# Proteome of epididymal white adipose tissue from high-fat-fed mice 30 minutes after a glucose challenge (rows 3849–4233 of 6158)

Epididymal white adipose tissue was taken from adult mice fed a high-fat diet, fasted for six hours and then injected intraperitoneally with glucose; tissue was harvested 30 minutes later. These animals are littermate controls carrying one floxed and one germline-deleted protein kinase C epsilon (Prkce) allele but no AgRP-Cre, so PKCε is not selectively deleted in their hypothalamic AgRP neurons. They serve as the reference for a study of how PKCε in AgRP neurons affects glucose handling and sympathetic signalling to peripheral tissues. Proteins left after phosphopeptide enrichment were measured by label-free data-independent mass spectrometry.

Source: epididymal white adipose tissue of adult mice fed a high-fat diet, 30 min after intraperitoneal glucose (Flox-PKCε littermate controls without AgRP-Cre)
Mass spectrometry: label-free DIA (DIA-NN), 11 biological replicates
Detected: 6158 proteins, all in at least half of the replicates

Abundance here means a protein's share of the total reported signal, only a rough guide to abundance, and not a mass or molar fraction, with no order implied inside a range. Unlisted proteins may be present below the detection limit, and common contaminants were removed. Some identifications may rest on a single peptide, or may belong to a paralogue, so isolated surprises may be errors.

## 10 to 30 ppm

| symbol | protein name |
| --- | --- |
| 0610012G03Rik |  |
| 5730455P16Rik |  |
| Abcb7 | Iron-sulfur clusters transporter ABCB7, mitochondrial |
| Abcf2 | ATP-binding cassette sub-family F member 2 |
| Abraxas2 | BRISC complex subunit Abraxas 2 |
| Adamtsl4 | ADAMTS-like protein 4 |
| Adrb3 | Beta-3 adrenergic receptor |
| Aldh1a2 | Retinal dehydrogenase 2 |
| Anapc2 | Anaphase-promoting complex subunit 2 |
| Anapc5 | Anaphase-promoting complex subunit 5 |
| Ang | Angiogenin |
| Apob | Apolipoprotein B-100 |
| Arf3 | ADP-ribosylation factor 3 |
| Arhgap10 | Rho GTPase-activating protein 10 |
| Arhgap12 | Rho GTPase-activating protein 12 |
| Arhgap27 | Rho GTPase-activating protein 27 |
| Arid1b | AT-rich interactive domain-containing protein 1B |
| Arpc1a | Actin-related protein 2/3 complex subunit 1A |
| Asap1 | Arf-GAP with SH3 domain, ANK repeat and PH domain-containing protein 1 |
| Ascc3 | Activating signal cointegrator 1 complex subunit 3 |
| Atg9a | Autophagy-related protein 9A |
| B4galt1 | Beta-1,4-galactosyltransferase 1 |
| B4galt7 | Beta-1,4-galactosyltransferase 7 |
| Bcat1 | Branched-chain-amino-acid aminotransferase, cytosolic |
| Bckdk | Branched-chain alpha-ketoacid dehydrogenase kinase |
| Bloc1s1 | Biogenesis of lysosome-related organelles complex 1 subunit 1 |
| Bmper | BMP-binding endothelial regulator protein |
| Bpnt2 | Golgi-resident adenosine 3',5'-bisphosphate 3'-phosphatase |
| C8a | Complement component C8 alpha chain |
| C8b | Complement component C8 beta chain |
| Ca13 | Carbonic anhydrase 13 |
| Caskin2 | Caskin-2 |
| Cbwd1 |  |
| Ccdc91 | Coiled-coil domain-containing protein 91 |
| Ccnt1 | Cyclin-T1 |
| Cdc123 | Translation initiation factor eIF2 assembly protein |
| Cdc42ep4 | Cdc42 effector protein 4 |
| Cdk14 | Cyclin-dependent kinase 14 |
| Cecr2 | Chromatin remodeling regulator CECR2 |
| Cers5 | Ceramide synthase 5 |
| Ces2g |  |
| Cfhr2 |  |
| Chmp5 | Charged multivesicular body protein 5 |
| Ckap5 | Cytoskeleton-associated protein 5 |
| Cmtr1 | Cap-specific mRNA (nucleoside-2'-O-)-methyltransferase 1 |
| Coa7 | Cytochrome c oxidase assembly factor 7 |
| Cog4 | Conserved oligomeric Golgi complex subunit 4 |
| Col12a1 | Collagen alpha-1(XII) chain |
| Cpeb4 | Cytoplasmic polyadenylation element-binding protein 4 |
| Cpsf3 | Cleavage and polyadenylation specificity factor subunit 3 |
| Cracdl |  |
| Crbn | Protein cereblon |
| Ctbp2 | C-terminal-binding protein 2 |
| Ctu2 | Cytoplasmic tRNA 2-thiolation protein 2 |
| Cyba | Cytochrome b-245 light chain |
| Cyp2j9 |  |
| Cyp2s1 | Cytochrome P450 2S1 |
| D6Wsu163e | DNA segment, Chr 6, Wayne State University 163, expressed |
| Ddx23 |  |
| Ddx42 | ATP-dependent RNA helicase DDX42 |
| Dennd6a | Protein DENND6A |
| Dhrs11 | Dehydrogenase/reductase SDR family member 11 |
| Dis3l2 | DIS3-like exonuclease 2 |
| Dlgap4 | Disks large-associated protein 4 |
| Dmpk | Myotonin-protein kinase |
| Dnaja4 | DnaJ homolog subfamily A member 4 |
| Dnajc10 | DnaJ homolog subfamily C member 10 |
| Dnajc24 | DnaJ homolog subfamily C member 24 |
| Dok2 | Docking protein 2 |
| Dpp8 | Dipeptidyl peptidase 8 |
| Dtnbp1 | Dysbindin |
| Dusp22 | Dual specificity protein phosphatase 22 |
| Edc3 | Enhancer of mRNA-decapping protein 3 |
| Efnb1 | Ephrin-B1 |
| Eif2ak2 | Interferon-induced, double-stranded RNA-activated protein kinase |
| Elmod2 | ELMO domain-containing protein 2 |
| Elovl5 | Very long chain fatty acid elongase 5 |
| Emc10 | ER membrane protein complex subunit 10 |
| Emcn | Endomucin |
| Emilin2 | EMILIN-2 |
| Eml3 | Echinoderm microtubule-associated protein-like 3 |
| Eng | Endoglin |
| Eogt | EGF domain-specific O-linked N-acetylglucosamine transferase |
| Epdr1 | Mammalian ependymin-related protein 1 |
| Epm2aip1 | EPM2A-interacting protein 1 |
| Eri3 | ERI1 exoribonuclease 3 |
| Exosc5 | Exosome complex component RRP46 |
| Far1 | Fatty acyl-CoA reductase 1 |
| Fars2 | Phenylalanine--tRNA ligase, mitochondrial |
| Fbn2 | Fibrillin-2 |
| Fbxl20 | F-box/LRR-repeat protein 20 |
| Fbxo22 | F-box only protein 22 |
| Fdps | Farnesyl pyrophosphate synthase |
| Fer | Tyrosine-protein kinase Fer |
| Fez2 | Fasciculation and elongation protein zeta-2 |
| Fggy | FGGY carbohydrate kinase domain-containing protein |
| Fhl2 | Four and a half LIM domains protein 2 |
| Fig4 | Polyphosphoinositide phosphatase |
| Fkbp11 | Peptidyl-prolyl cis-trans isomerase FKBP11 |
| Fkbp14 | Peptidyl-prolyl cis-trans isomerase FKBP14 |
| Fmnl1 | Formin-like protein 1 |
| Fntb | Protein farnesyltransferase subunit beta |
| Gabarap | Gamma-aminobutyric acid receptor-associated protein |
| Gabarapl2 | Gamma-aminobutyric acid receptor-associated protein-like 2 |
| Gatm | Glycine amidinotransferase, mitochondrial |
| Gde1 | Glycerophosphodiester phosphodiesterase 1 |
| Gemin5 | Gem-associated protein 5 |
| Gfpt2 | Glutamine--fructose-6-phosphate aminotransferase [isomerizing] 2 |
| Ghdc | GH3 domain-containing protein |
| Gid8 | Glucose-induced degradation protein 8 homolog |
| Gm10881 |  |
| Gnpda2 | Glucosamine-6-phosphate deaminase 2 |
| Gnpnat1 | Glucosamine 6-phosphate N-acetyltransferase |
| Golga1 | Golgin subfamily A member 1 |
| Golga3 | Golgin subfamily A member 3 |
| Golga7 | Golgin subfamily A member 7 |
| Golph3l | Golgi phosphoprotein 3-like |
| Gripap1 | GRIP1-associated protein 1 |
| Gsk3a | Glycogen synthase kinase-3 alpha |
| Gstm3 | Glutathione S-transferase Mu 3 |
| Gtf2b | Transcription initiation factor IIB |
| Gtf2f1 | General transcription factor IIF subunit 1 |
| Gtf2f2 | General transcription factor IIF subunit 2 |
| Gucy1a2 |  |
| Hbb-y | Hemoglobin subunit epsilon-Y2 |
| Hdac1 | Histone deacetylase 1 |
| Hdac3 | Histone deacetylase 3 |
| Hdac4 | Histone deacetylase 4 |
| Hdhd5 | Haloacid dehalogenase-like hydrolase domain-containing 5 |
| Heatr3 | HEAT repeat-containing protein 3 |
| Hectd3 | E3 ubiquitin-protein ligase HECTD3 |
| Hectd4 |  |
| Hikeshi | Protein Hikeshi |
| Hscb | Iron-sulfur cluster co-chaperone protein HscB |
| Hsdl1 | Inactive hydroxysteroid dehydrogenase-like protein 1 |
| Htra1 | Serine protease HTRA1 |
| Ifi204 | Interferon-activable protein 204 |
| Ifitm2 | Interferon-induced transmembrane protein 2 |
| Igf2bp3 | Insulin-like growth factor 2 mRNA-binding protein 3 |
| Ighv1-78 |  |
| Igkv10-95 |  |
| Igkv2-109 | Immunoglobulin kappa variable 2-109 |
| Igkv3-5 |  |
| Igkv6-13 |  |
| Igkv8-19 |  |
| Ik | Protein Red |
| Il16 | Pro-interleukin-16 |
| Insr | Insulin receptor |
| Ints3 | Integrator complex subunit 3 |
| Ints5 | Integrator complex subunit 5 |
| Irgm2 | Immunity-related GTPase family M protein 2 |
| Kif16b | Kinesin-like protein KIF16B |
| Kifbp | KIF-binding protein |
| Ktn1 | Kinectin |
| Lancl2 | LanC-like protein 2 |
| Laptm4b | Lysosomal-associated transmembrane protein 4B |
| Larp4b | La-related protein 4B |
| Lcat | Phosphatidylcholine-sterol acyltransferase |
| Lhpp | Phospholysine phosphohistidine inorganic pyrophosphate phosphatase |
| Lrch3 | DISP complex protein LRCH3 |
| Lrrc1 | Leucine-rich repeat-containing protein 1 |
| Lrrc25 | Leucine-rich repeat-containing protein 25 |
| Lyve1 | Lymphatic vessel endothelial hyaluronic acid receptor 1 |
| Map4k4 | Mitogen-activated protein kinase kinase kinase kinase 4 |
| Map4k5 | Mitogen-activated protein kinase kinase kinase kinase 5 |
| Marchf5 | E3 ubiquitin-protein ligase MARCHF5 |
| Mast4 | Microtubule-associated serine/threonine-protein kinase 4 |
| Mbl1 | Mannose-binding protein A |
| Mbl2 | Mannose-binding protein C |
| Mblac2 | Acyl-coenzyme A thioesterase MBLAC2 |
| Mcf2l | Guanine nucleotide exchange factor DBS |
| Mettl3 | N(6)-adenosine-methyltransferase catalytic subunit METTL3 |
| Mfsd5 | Molybdate-anion transporter |
| Mgat2 | Alpha-1,6-mannosyl-glycoprotein 2-beta-N-acetylglucosaminyltransferase |
| Mif4gd | MIF4G domain-containing protein |
| Morf4l2 | Mortality factor 4-like protein 2 |
| Mov10 | Putative helicase MOV-10 |
| Mrpl17 | Large ribosomal subunit protein bL17m |
| Mrpl19 | Large ribosomal subunit protein bL19m |
| Mrpl44 | Large ribosomal subunit protein mL44 |
| Mrps15 | Small ribosomal subunit protein uS15m |
| Mrps17 | Small ribosomal subunit protein uS17m |
| Mrps31 | Small ribosomal subunit protein mS31 |
| Mtr | Methionine synthase |
| Mtss1 | Protein MTSS 1 |
| Mtus1 | Microtubule-associated tumor suppressor 1 homolog |
| Muc4 | Mucin-4 |
| Myd88 | Myeloid differentiation primary response protein MyD88 |
| Myo3b | Myosin-IIIb |
| Myo5a | Unconventional myosin-Va |
| Myorg | Myogenesis-regulating glycosidase |
| Nadk | NAD kinase |
| Nadk2 | NAD kinase 2, mitochondrial |
| Ncf4 | Neutrophil cytosol factor 4 |
| Ncor1 | Nuclear receptor corepressor 1 |
| Nek6 | Serine/threonine-protein kinase Nek6 |
| Nelfb | Negative elongation factor B |
| Nfia | Nuclear factor 1 A-type |
| Nfix | Nuclear factor 1 X-type |
| Nfkbib | NF-kappa-B inhibitor beta |
| Nmt2 | Glycylpeptide N-tetradecanoyltransferase 2 |
| Noc2l | Nucleolar complex protein 2 homolog |
| Nr3c1 | Glucocorticoid receptor |
| Nudcd1 | NudC domain-containing protein 1 |
| Nudt16l1 | Tudor-interacting repair regulator protein |
| Nup188 | Nucleoporin NUP188 |
| Nup37 | Nucleoporin Nup37 |
| Oasl2 | 2'-5'-oligoadenylate synthase-like protein 2 |
| Opa1 | Dynamin-like GTPase OPA1, mitochondrial |
| Osbpl1a | Oxysterol-binding protein-related protein 1 |
| Pacs1 | Phosphofurin acidic cluster sorting protein 1 |
| Pals1 | Protein PALS1 |
| Pals2 | Protein PALS2 |
| Pam | Peptidyl-glycine alpha-amidating monooxygenase |
| Paqr7 | Membrane progestin receptor alpha |
| Patl1 | Protein PAT1 homolog 1 |
| Pde12 | 2',5'-phosphodiesterase 12 |
| Pdk1 | [Pyruvate dehydrogenase (acetyl-transferring)] kinase isozyme 1, mitochondrial |
| Pdlim3 | PDZ and LIM domain protein 3 |
| Pds5a | Sister chromatid cohesion protein PDS5 homolog A |
| Pex13 | Peroxisomal membrane protein PEX13 |
| Pggt1b | Geranylgeranyl transferase type-1 subunit beta |
| Pgm5 | Phosphoglucomutase-like protein 5 |
| Phactr4 | Phosphatase and actin regulator 4 |
| Phf14 | PHD finger protein 14 |
| Phkb | Phosphorylase b kinase regulatory subunit beta |
| Phkg2 | Phosphorylase b kinase gamma catalytic chain, liver/testis isoform |
| Pigr | Polymeric immunoglobulin receptor |
| Pik3ap1 | Phosphoinositide 3-kinase adapter protein 1 |
| Pip4k2b | Phosphatidylinositol 5-phosphate 4-kinase type-2 beta |
| Pip4p1 | Type 1 phosphatidylinositol 4,5-bisphosphate 4-phosphatase |
| Pip5k1c | Phosphatidylinositol 4-phosphate 5-kinase type-1 gamma |
| Pklr | Pyruvate kinase PKLR |
| Pml | Protein PML |
| Pnpt1 | Polyribonucleotide nucleotidyltransferase 1, mitochondrial |
| Polr2i | DNA-directed RNA polymerase II subunit RPB9 |
| Ppig | Peptidyl-prolyl cis-trans isomerase G |
| Ppil1 | Peptidyl-prolyl cis-trans isomerase-like 1 |
| Ppip5k1 | Inositol hexakisphosphate and diphosphoinositol-pentakisphosphate kinase 1 |
| Ppp2r2d | Serine/threonine-protein phosphatase 2A 55 kDa regulatory subunit B delta isoform |
| Ppp3cb | Serine/threonine-protein phosphatase 2B catalytic subunit beta isoform |
| Prag1 | Inactive tyrosine-protein kinase PRAG1 |
| Prkag1 | 5'-AMP-activated protein kinase subunit gamma-1 |
| Prkd1 | Serine/threonine-protein kinase D1 |
| Prmt7 | Protein arginine N-methyltransferase 7 |
| Procr | Endothelial protein C receptor |
| Prpf3 | U4/U6 small nuclear ribonucleoprotein Prp3 |
| Prpf40a | Pre-mRNA-processing factor 40 homolog A |
| Prrg3 | Transmembrane gamma-carboxyglutamic acid protein 3 |
| Psen1 | Presenilin-1 |
| Psme4 | Proteasome activator complex subunit 4 |
| Psmg2 | Proteasome assembly chaperone 2 |
| Pus1 | Pseudouridylate synthase 1 homolog |
| Pus10 | tRNA pseudouridine synthase Pus10 |
| Pus7 | Pseudouridylate synthase 7 homolog |
| Pxmp2 | Peroxisomal membrane protein 2 |
| Rab38 | Ras-related protein Rab-38 |
| Ralbp1 | RalA-binding protein 1 |
| Ranbp10 | Ran-binding protein 10 |
| Rap2a | Ras-related protein Rap-2a |
| Raph1 |  |
| Rbm22 | Pre-mRNA-splicing factor RBM22 |
| Rbpms2 | RNA-binding protein with multiple splicing 2 |
| Reps1 | RalBP1-associated Eps domain-containing protein 1 |
| Rgs14 | Regulator of G-protein signaling 14 |
| Riox2 | Ribosomal oxygenase 2 |
| Ripk3 | Receptor-interacting serine/threonine-protein kinase 3 |
| Rnf11 | RING finger protein 11 |
| Rnf185 | E3 ubiquitin-protein ligase RNF185 |
| Rpap1 | RNA polymerase II-associated protein 1 |
| Rtl8b |  |
| Rufy1 | RUN and FYVE domain-containing protein 1 |
| S100a1 | Protein S100-A1 |
| S100b | Protein S100-B |
| Sart3 | Spliceosome associated factor 3, U4/U6 recycling protein |
| Scoc | Short coiled-coil protein |
| Scrib | Protein scribble homolog |
| Scrn1 | Secernin-1 |
| Scyl3 | Protein-associating with the carboxyl-terminal domain of ezrin |
| Sdcbp | Syntenin-1 |
| Sec11c | Signal peptidase complex catalytic subunit SEC11C |
| Selenoi | Ethanolaminephosphotransferase 1 |
| Selenon | Selenoprotein N |
| Selenow | Selenoprotein W |
| Senp3 | Sentrin-specific protease 3 |
| Serpina3c | Serine protease inhibitor A3C |
| Shtn1 | Shootin-1 |
| Sike1 | Suppressor of IKBKE 1 |
| Sipa1l1 | Signal-induced proliferation-associated 1-like protein 1 |
| Skap2 | Src kinase-associated phosphoprotein 2 |
| Slc1a3 | Excitatory amino acid transporter 1 |
| Slc35e1 | Solute carrier family 35 member E1 |
| Slc4a2 | Anion exchange protein 2 |
| Slc4a7 | Sodium bicarbonate cotransporter 3 |
| Slc6a13 | Sodium- and chloride-dependent GABA transporter 2 |
| Slc7a8 | Large neutral amino acids transporter small subunit 2 |
| Slit3 | Slit homolog 3 protein |
| Smarcb1 | SWI/SNF-related matrix-associated actin-dependent regulator of chromatin subfamily B member 1 |
| Smug1 | Single-strand selective monofunctional uracil DNA glycosylase |
| Smyd2 | N-lysine methyltransferase SMYD2 |
| Snrk | SNF-related serine/threonine-protein kinase |
| Snrpc | U1 small nuclear ribonucleoprotein C |
| Snrpe | Small nuclear ribonucleoprotein E |
| Snx8 | Sorting nexin-8 |
| Specc1l | Cytospin-A |
| Spg11 | Spatacsin |
| Sphk2 | Sphingosine kinase 2 |
| Sppl2a | Signal peptide peptidase-like 2A |
| Spryd4 | SPRY domain-containing protein 4 |
| Spryd7 | SPRY domain-containing protein 7 |
| Srsf10 | Serine/arginine-rich splicing factor 10 |
| Srxn1 | Sulfiredoxin-1 |
| Stk10 | Serine/threonine-protein kinase 10 |
| Surf1 | Surfeit locus protein 1 |
| Svep1 | Sushi, von Willebrand factor type A, EGF and pentraxin domain-containing protein 1 |
| Syf2 | Pre-mRNA-splicing factor SYF2 |
| Taf15 |  |
| Tatdn1 | Deoxyribonuclease TATDN1 |
| Tbc1d10a | TBC1 domain family member 10A |
| Tbc1d2b | TBC1 domain family member 2B |
| Tbc1d5 | TBC1 domain family member 5 |
| Tbce | Tubulin-specific chaperone E |
| Tbk1 | Serine/threonine-protein kinase TBK1 |
| Tex2 | Testis-expressed protein 2 |
| Tfr2 | Transferrin receptor protein 2 |
| Tha1 |  |
| Themis2 | Protein THEMIS2 |
| Thoc3 | THO complex subunit 3 |
| Thoc5 | THO complex subunit 5 homolog |
| Thtpa | Thiamine-triphosphatase |
| Thumpd3 | tRNA (guanine(6)-N(2))-methyltransferase THUMP3 |
| Tial1 | Nucleolysin TIAR |
| Tigar | Fructose-2,6-bisphosphatase TIGAR |
| Timm17a | Mitochondrial import inner membrane translocase subunit Tim17-A |
| Timm8b | Mitochondrial import inner membrane translocase subunit Tim8 B |
| Tmbim1 | Protein lifeguard 3 |
| Tmem106b | Transmembrane protein 106B |
| Tmem119 | Transmembrane protein 119 |
| Tmem19 | Transmembrane protein 19 |
| Tmem87a | Transmembrane protein 87A |
| Tmprss11b | Transmembrane protease serine 11B-like protein |
| Tomm6 | Mitochondrial import receptor subunit TOM6 homolog |
| Tpk1 | Thiamine pyrophosphokinase 1 |
| Tram1 | Translocating chain-associated membrane protein 1 |
| Trim21 | E3 ubiquitin-protein ligase TRIM21 |
| Trim35 | E3 ubiquitin-protein ligase TRIM35 |
| Trp53i11 | Tumor protein p53-inducible protein 11 |
| Tsc1 | Hamartin |
| Tstd3 | Thiosulfate sulfurtransferase/rhodanese-like domain-containing protein 3 |
| Ttl | Tubulin--tyrosine ligase |
| Tyrobp | TYRO protein tyrosine kinase-binding protein |
| Ubac1 | Ubiquitin-associated domain-containing protein 1 |
| Ube2f | NEDD8-conjugating enzyme UBE2F |
| Ube2l6 | Ubiquitin/ISG15-conjugating enzyme E2 L6 |
| Ube2q1 | Ubiquitin-conjugating enzyme E2 Q1 |
| Ublcp1 | Ubiquitin-like domain-containing CTD phosphatase 1 |
| Ubqln4 | Ubiquilin-4 |
| Ugt1a6 | UDP-glucuronosyltransferase 1A6 |
| Unc45a | Protein unc-45 homolog A |
| Upf2 | Regulator of nonsense transcripts 2 |
| Upk3b | Uroplakin-3b |
| Usp47 | Ubiquitin carboxyl-terminal hydrolase 47 |
| Usp8 | Ubiquitin carboxyl-terminal hydrolase 8 |
| Uvrag | UV radiation resistance-associated protein |
| Vipas39 | Spermatogenesis-defective protein 39 homolog |
| Vnn1 | Pantetheinase |
| Vps28 | Vacuolar protein sorting-associated protein 28 homolog |
| Vti1a | Vesicle transport through interaction with t-SNAREs homolog 1A |
| Wars |  |
| Washc3 | WASH complex subunit 3 |
| Wdfy3 | WD repeat and FYVE domain-containing protein 3 |
| Wdr33 | pre-mRNA 3' end processing protein WDR33 |
| Wdr37 | WD repeat-containing protein 37 |
| Wdr44 | WD repeat-containing protein 44 |
| Wdr7 | WD repeat-containing protein 7 |
| Wwox | WW domain-containing oxidoreductase |
| Xpnpep3 | Xaa-Pro aminopeptidase 3 |
| Yipf6 | Protein YIPF6 |
| Zc3h13 | Zinc finger CCCH domain-containing protein 13 |
| Zc3hc1 | Zinc finger C3HC-type protein 1 |
| Zdhhc5 | Palmitoyltransferase ZDHHC5 |
| Zeb2 | Zinc finger E-box-binding homeobox 2 |
| Znf330 | Zinc finger protein 330 |
| Znf787 | Zinc finger protein 787 |
| Zzef1 | Zinc finger ZZ-type and EF-hand domain-containing protein 1 |